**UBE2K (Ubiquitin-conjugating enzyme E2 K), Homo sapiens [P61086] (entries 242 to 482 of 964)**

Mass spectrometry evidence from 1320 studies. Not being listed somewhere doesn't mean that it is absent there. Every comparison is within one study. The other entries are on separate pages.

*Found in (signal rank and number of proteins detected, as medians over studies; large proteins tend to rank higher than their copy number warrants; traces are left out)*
- keratinocytes	no. 990 of 4000 (5 studies, 660 to 1500)
- U1 cells (Homo sapiens with Human immunodeficiency virus 1)	no. 1300 of 6400 (1 study)
- DKFZ-BT40 cells	no. 1200 of 5600 (1 study)
- MNT-1 cells	no. 1200 of 5800 (2 studies, 780 to 1600)
- U937 cells	no. 1200 of 5800 (5 studies, 970 to 1600)
- iPSC-derived myoblasts	no. 1200 of 5700 (1 study)
- skin-derived mast cells	no. 1000 of 4100 (1 study)
- JeKo-1 cells	no. 1200 of 5500 (1 study)
- A549-ACE2 cells (Homo sapiens with Severe acute respiratory syndrome coronavirus 2)	no. 1200 of 5700 (3 studies, 830 to 3400)
- enteroids	no. 1300 of 6300 (1 study)
- iPSC-derived neurons	no. 1300 of 6800 (6 studies, 650 to 1600)
- 1321N1 cells	no. 1700 of 11000 (1 study)
- ACHN cells	no. 940 of 3400 (1 study)
- organotypic epidermis	no. 1300 of 6700 (1 study)
- dermal fibroblasts	no. 1200 of 5700 (9 studies, middle half 1000 to 1500)
- MO3.13 cells	no. 720 of 2000 (3 studies, 560 to 950)
- RPE1 cells	no. 1000 of 3800 (4 studies, 610 to 1300)
- bronchial epithelial cells (Homo sapiens with Severe acute respiratory syndrome-related coronavirus)	no. 1200 of 5400 (1 study)
- trophoblast stem cells	no. 1200 of 5200 (2 studies)
- MDA-MB-231 cells	no. 1100 of 4600 (36 studies, middle half 840 to 1400)
- HFF-1 cells	no. 1100 of 4700 (4 studies, 720 to 2300)
- meningioma	no. 760 of 2100 (1 study)
- astrocytes	no. 1000 of 4000 (3 studies, 900 to 3800)
- adrenal gland	no. 1400 of 6900 (2 studies, 820 to 1900)
- ECRF24 cells	no. 940 of 3300 (1 study)
- platelets	no. 940 of 3300 (6 studies, 420 to 1200)
- neuroepithelial stem cells	no. 930 of 3200 (1 study)
- A549-ACE2 cells (Homo sapiens with Severe acute respiratory syndrome-related coronavirus)	no. 1200 of 5700 (1 study)
- tumor interstitial fluid	no. 780 of 2200 (1 study)
- H1688 cells	no. 770 of 2200 (1 study)
- Burkitt lymphoma tumor	no. 1100 of 4900 (1 study)
- mature monocyte-derived dendritic cells (Homo sapiens with human herpesvirus 1)	no. 1000 of 3800 (1 study)
- BE(2)-C cells	no. 1200 of 5400 (2 studies, 1100 to 1300)
- N/TERT keratinocytes	no. 1100 of 4700 (1 study)
- NUGC cells	no. 790 of 2200 (1 study)
- ML-2 cells	no. 1300 of 5800 (1 study)
- 293T cells	no. 1200 of 5400 (2 studies, 1100 to 1400)
- anus	no. 840 of 2600 (1 study)
- UM-UC-3 cells	no. 1100 of 4100 (2 studies, 820 to 1300)
- H4 cells	no. 1200 of 5100 (1 study)
- tonsil	no. 1200 of 5000 (1 study)
- blood platelets	no. 850 of 2600 (4 studies, 630 to 2000)
- KBM-7 cells	no. 1500 of 7500 (1 study)
- H460 cells	no. 1200 of 4800 (2 studies, 500 to 1800)
- Jurkat cells	no. 1300 of 5600 (19 studies, middle half 1100 to 1400)
- colon goblet cells	no. 1400 of 6800 (1 study)
- NCI-H1650 cells	no. 980 of 3300 (1 study)
- SK-OV-3 cells	no. 1100 of 3900 (5 studies, 690 to 2000)
- SNU-C5 cells (Homo sapiens with Escherichia coli)	no. 1600 of 9100 (1 study)
- PNT1A cells	no. 1200 of 5300 (1 study)
- KGN cells	no. 1100 of 4100 (3 studies, 920 to 1600)
- kidney tubular epithelial cells	no. 1600 of 9200 (1 study)
- MOLT-4 cells	no. 1300 of 5600 (2 studies, 1200 to 1300)
- A549 cells	no. 1400 of 6300 (26 studies, middle half 1100 to 1900)
- monocyte-derived mature dendritic cells	no. 1100 of 3900 (1 study)
- Caki-2 cells	no. 980 of 3300 (1 study)
- dermal lymphatic endothelial cells	no. 1200 of 4600 (1 study)
- AMO-1 cells	no. 1200 of 5300 (1 study)
- giant cell tumor of bone cells	no. 1400 of 7000 (1 study)
- ALL-SIL cells	no. 980 of 3300 (1 study)
- embryonic stem cells	no. 1400 of 7100 (6 studies, 580 to 2500)
- A549 cells (Homo sapiens with Influenza B virus)	no. 1300 of 5300 (1 study)
- SNU-C5 cells	no. 1500 of 8000 (1 study)
- MCF10A cells	no. 1200 of 4500 (10 studies, middle half 840 to 1500)
- 2102Ep cells	no. 980 of 3200 (1 study)
- Hs68 cells	no. 590 of 1200 (1 study)
- iPSC-derived podocytes	no. 1000 of 3400 (1 study)
- SUIT-2 cells	no. 830 of 2300 (2 studies, 700 to 960)
- HPNE cells	no. 1200 of 4900 (1 study)
- substantia nigra	no. 1200 of 4800 (3 studies, 1000 to 1700)
- SKM-1 cells	no. 1300 of 6000 (1 study)
- AsPC-1 cells	no. 1100 of 4000 (3 studies, 960 to 2100)
- Ewing sarcoma xenograft tumors (Homo sapiens with Mus musculus)	no. 1300 of 5600 (1 study)
- OCI-AML3 cells	no. 1100 of 4300 (3 studies, 1000 to 1500)
- chronic lymphocytic leukemia cells	no. 1100 of 3800 (3 studies, 990 to 1200)
- iPSC-derived cardiomyocytes	no. 1200 of 4600 (8 studies, middle half 810 to 1500)
- monocyte-derived mature dendritic cells (Homo sapiens with Human alphaherpesvirus 1)	no. 1100 of 3900 (1 study)
- cortical neurons	no. 810 of 2200 (1 study)
- LP-1 cells	no. 1600 of 8100 (1 study)
- Tig120 fibroblasts	no. 1000 of 3500 (1 study)
- RT-112 cells	no. 890 of 2600 (2 studies, 620 to 1200)
- HPB-ALL cells	no. 1000 of 3200 (1 study)
- T47D cells	no. 1200 of 4300 (8 studies, middle half 1100 to 1600)
- teratoma	no. 1000 of 3400 (1 study)
- MKN cells	no. 830 of 2200 (1 study)
- lentoid bodies	no. 1600 of 8700 (1 study)
- dentate gyrus	no. 1200 of 4900 (1 study)
- HEK293T cells (Homo sapiens with Severe acute respiratory syndrome coronavirus 2)	no. 1300 of 5200 (1 study)
- type 1 skeletal muscle fibers	no. 770 of 1900 (1 study)
- PC-3 cells	no. 1400 of 5800 (10 studies, middle half 1100 to 1500)
- HPAC cells	no. 870 of 2400 (3 studies, 740 to 3100)
- SIG-M5 cells	no. 1400 of 5800 (1 study)
- synovial fibroblasts	no. 1100 of 4100 (2 studies, 800 to 1500)
- P12-ICHIKAWA cells	no. 1000 of 3300 (1 study)
- iPSC-derived microglia	no. 1400 of 6500 (3 studies, 960 to 1900)
- midbrain organoids	no. 890 of 2500 (1 study)
- bronchoalveolar lavage fluid	no. 1000 of 3200 (2 studies, 730 to 1300)
- Calu-3 cells (Homo sapiens with Severe acute respiratory syndrome coronavirus 2)	no. 1500 of 7400 (4 studies, 720 to 2800)
- THP-1 macrophages	no. 1300 of 4800 (8 studies, middle half 1100 to 1600)
- BeWo b30 cells	no. 1100 of 4000 (1 study)
- lymphoblastoid cells	no. 1100 of 3600 (2 studies, 890 to 1300)
- cardiac fibroblasts	no. 1000 of 3200 (2 studies, 820 to 1200)
- MDA-MB-468 cells	no. 1400 of 5600 (5 studies, 1000 to 2400)
- MelJuSo cells	no. 1300 of 5000 (2 studies, 1100 to 1500)
- brain organoids (Homo sapiens with Oropouche virus)	no. 1300 of 5200 (1 study)
- brown adipocytes	no. 1000 of 3100 (1 study)
- bone marrow mesenchymal stem cells	no. 1100 of 4000 (3 studies, 680 to 1400)
- AML cells	no. 1400 of 5800 (4 studies, 710 to 2100)
- A-498 cells	no. 1300 of 5300 (2 studies, 960 to 1700)
- stratum corneum	no. 1100 of 3500 (1 study)
- Huh7 xenograft tumor (Homo sapiens with Mus musculus)	no. 1200 of 4400 (1 study)
- cultured cancer cells	no. 1700 of 8300 (1 study)
- WPMY-1 cells	no. 1000 of 3100 (1 study)
- coronary artery endothelial cells	no. 1100 of 3900 (4 studies, 960 to 1400)
- seminal plasma	no. 510 of 780 (1 study)
- CFPAC-1 cells	no. 850 of 2200 (2 studies, 650 to 1100)
- colorectal cancer organoids	no. 1400 of 6200 (3 studies, 1300 to 1900)
- ovarian clear cell carcinoma cells	no. 1400 of 6100 (1 study)
- OE19 cells	no. 1000 of 3200 (1 study)
- SK-N-BE(2) cells (Homo sapiens with Human alphaherpesvirus 3)	no. 1400 of 5600 (1 study)
- TEX cells	no. 1500 of 6800 (1 study)
- monocyte-derived mature dendritic cells (Homo sapiens with Human alphaherpesvirus 2)	no. 1100 of 3900 (1 study)
- AC16 cells (Homo sapiens with Severe acute respiratory syndrome coronavirus 2)	no. 1200 of 4400 (1 study)
- rectal cancer	no. 1200 of 4000 (1 study)
- blastocyst	no. 1400 of 5800 (1 study)
- A549 cells (Homo sapiens with Influenza A virus)	no. 1600 of 7100 (4 studies, 1000 to 3800)
- MIA PaCa-2 cells	no. 1300 of 5100 (13 studies, middle half 960 to 1500)
- HPDE cells	no. 940 of 2500 (1 study)
- ovarian tumor	no. 1600 of 7300 (3 studies, 1100 to 2000)
- HaCaT cells	no. 1600 of 7100 (4 studies, 450 to 3600)
- mature monocyte-derived dendritic cells	no. 1200 of 3800 (1 study)
- placenta	no. 750 of 1600 (1 study)
- MCF7-TR cells	no. 1100 of 3100 (1 study)
- NCI-H838 cells	no. 1100 of 3100 (1 study)
- intestinal organoid monolayers (Homo sapiens with microbial community)	no. 1500 of 6300 (1 study)
- pericytes (Homo sapiens with Severe acute respiratory syndrome coronavirus 2)	no. 1500 of 6500 (1 study)
- HSB-2 cells	no. 1100 of 3300 (1 study)
- PC-3 and PC-3M cells	no. 970 of 2600 (1 study)
- primary hepatocytes	no. 1400 of 5400 (2 studies, 1300 to 1500)
- AGS cells	no. 1400 of 5300 (3 studies, 420 to 1500)
- LS1034 cells	no. 1700 of 7900 (1 study)
- MOLT-16 cells	no. 1100 of 3400 (1 study)
- H1792 cells	no. 1000 of 2900 (1 study)
- bronchial epithelial cells	no. 1200 of 3700 (3 studies, 850 to 1700)
- colon organoids	no. 1400 of 5400 (2 studies, 1300 to 1500)
- SeAx cells	no. 1100 of 3500 (1 study)
- T-ALL cells	no. 1700 of 7500 (1 study)
- small intestine epithelium	no. 570 of 890 (1 study)
- subplate	no. 550 of 830 (1 study)
- iPSC-derived endothelial cells	no. 1600 of 6700 (1 study)
- skin fibroblasts	no. 1200 of 3800 (7 studies, 630 to 1400)
- A431 cells	no. 1500 of 6200 (4 studies, 1300 to 2600)
- kidney organoids	no. 1200 of 3800 (2 studies, 800 to 1600)
- striatum	no. 560 of 840 (1 study)
- cartilage chondrocytes	no. 1100 of 3100 (1 study)
- KM12 cells	no. 1400 of 5500 (2 studies, 1100 to 1800)
- pericytes (Homo sapiens with Human immunodeficiency virus 1 with Severe acute respiratory syndrome coronavirus 2)	no. 1600 of 6500 (1 study)
- urothelial tumor cells	no. 1200 of 3700 (1 study)
- peripheral blood mononuclear cells	no. 1500 of 5900 (5 studies, 870 to 1700)
- T cells	no. 1200 of 3700 (5 studies, 610 to 1600)
- osteoblasts	no. 1700 of 7100 (1 study)
- PEER cells	no. 1100 of 3400 (1 study)
- placenta barrier model	no. 1700 of 7000 (1 study)
- SK-MEL-28 cells	no. 1700 of 7000 (2 studies, 1300 to 2000)
- iPSC-derived macrophages	no. 1300 of 4500 (4 studies, 1100 to 3900)
- Expi293F cells	no. 1200 of 3400 (1 study)
- gastric cancer cell lines	no. 1700 of 7500 (1 study)
- Calu-3 cells	no. 1700 of 7400 (2 studies, 1100 to 2400)
- differentiated SH-SY5Y cells	no. 730 of 1300 (1 study)
- SU.86.86 cells	no. 1800 of 7900 (1 study)
- Huh7 cells (Homo sapiens with Zika virus)	no. 850 of 1800 (1 study)
- NCI-H23 cells	no. 1500 of 5400 (2 studies, 1100 to 1900)
- A1847 cells	no. 1300 of 4400 (1 study)
- NALM-6 cells	no. 1800 of 8100 (1 study)
- semen	no. 850 of 1800 (1 study)
- oocytes	no. 880 of 1900 (1 study)
- colon submucosa/wall	no. 1100 of 3000 (1 study)
- frontal lobe	no. 1100 of 3000 (1 study)
- A549-hACE2 cells	no. 1700 of 6700 (1 study)
- tear fluid	no. 1100 of 3000 (5 studies, 770 to 1500)
- naive pluripotent stem cells	no. 1300 of 4300 (1 study)
- ERα-CALUX cells	no. 1400 of 4700 (1 study)
- bone marrow mesenchymal progenitor cells	no. 1200 of 3500 (1 study)
- A549-hACE2 cells (Homo sapiens with Severe acute respiratory syndrome coronavirus 2)	no. 1700 of 6700 (1 study)
- colon	no. 1400 of 4400 (6 studies, 790 to 1600)
- SKOV3-IP1 cells	no. 1600 of 6300 (1 study)
- patient-derived tumoroids	no. 1700 of 6600 (1 study)
- peripheral blood leukocytes	no. 1300 of 4100 (1 study)
- RS4;11 cells	no. 1600 of 5800 (1 study)
- OKF6/TERT1 cells	no. 1300 of 4100 (1 study)
- HPAF-II cells	no. 1300 of 3800 (2 studies, 1000 to 1500)
- stem cell-derived cerebral organoids	no. 1500 of 5600 (1 study)
- olfactory neuroepithelial cells	no. 1100 of 2900 (1 study)
- CD4+ T cells	no. 1500 of 5200 (4 studies, 910 to 3100)
- BT40 cells	no. 1400 of 4600 (1 study)
- infrarenal aorta	no. 1000 of 2300 (1 study)
- HFE cells	no. 850 of 1700 (1 study)
- COR-L24 cells	no. 1900 of 8500 (1 study)
- colorectal tumor	no. 1300 of 4000 (5 studies, 1200 to 1800)
- monocyte-derived macrophages	no. 1500 of 5000 (8 studies, middle half 1100 to 2400)
- T2 cells	no. 1400 of 4700 (1 study)
- peripheral blood leukemia cells	no. 1600 of 5600 (3 studies, 1500 to 2000)
- transplanted colon organoids	no. 1400 of 4700 (1 study)
- prefrontal cortex	no. 1500 of 5100 (2 studies, 980 to 2000)
- 786-O cells	no. 920 of 1900 (2 studies, 720 to 1100)
- WI-38 cells	no. 1100 of 2500 (1 study)
- low-grade serous ovarian carcinoma cell lines	no. 1600 of 5500 (1 study)
- dorsolateral prefrontal cortex	no. 1100 of 2800 (1 study)
- embryoid bodies	no. 1800 of 7200 (1 study)
- activated CD4+ T cells	no. 1300 of 3400 (1 study)
- ileal surface epithelium	no. 690 of 1100 (1 study)
- glioma stem cells	no. 1800 of 7000 (3 studies, 1600 to 1900)
- glioblastoma stem cells	no. 1300 of 3400 (1 study)
- esophagus	no. 1600 of 5800 (3 studies, 780 to 1900)
- hematopoietic stem cells	no. 1300 of 3500 (1 study)
- mural thrombus	no. 900 of 1700 (1 study)
- cancer-associated fibroblasts	no. 1800 of 6700 (2 studies, 1700 to 1800)
- ARPE-19 cells	no. 1800 of 6600 (2 studies, 910 to 2600)
- PANC-1 and stellate cell co-culture	no. 1000 of 2200 (1 study)
- oral squamous cell carcinoma tissue	no. 890 of 1700 (1 study)
- skeletal muscle myotubes	no. 1300 of 3400 (2 studies, 1000 to 1500)
- articular chondrocytes	no. 1900 of 7200 (1 study)
- BT-549 cells	no. 1700 of 5900 (4 studies, 1100 to 2500)
- RERF-LC-KJ cells	no. 1200 of 3300 (1 study)
- premotor cortex	no. 1300 of 3700 (1 study)
- choroid plexus organoids	no. 1700 of 6300 (1 study)
- ocular surface	no. 890 of 1600 (1 study)
- SGBS preadipocytes	no. 1100 of 2600 (1 study)
- MD55A3 cells	no. 1900 of 7700 (1 study)
- SEM cells	no. 2000 of 8100 (1 study)
- SNU-423 cells	no. 1800 of 6600 (1 study)
- pancreatic tumor	no. 1600 of 5100 (4 studies, 1300 to 4000)
- bladder cancer cell lines	no. 1600 of 4900 (1 study)
- fibroblasts	no. 1700 of 5700 (6 studies, 770 to 2800)
- Huh7 cells (Homo sapiens with Poliovirus)	no. 950 of 1800 (1 study)
- Hs 766T cells	no. 1100 of 2400 (2 studies, 1000 to 1200)
- intrahepatic cholangiocarcinoma cell lines	no. 1200 of 2700 (1 study)
- OCI-AML2 cells	no. 1600 of 5200 (2 studies, 1400 to 1900)
- macrophages	no. 1400 of 3600 (2 studies, 1300 to 1400)
- NLF cells	no. 1400 of 3600 (1 study)
- HLE-B3 cells	no. 1600 of 4600 (1 study)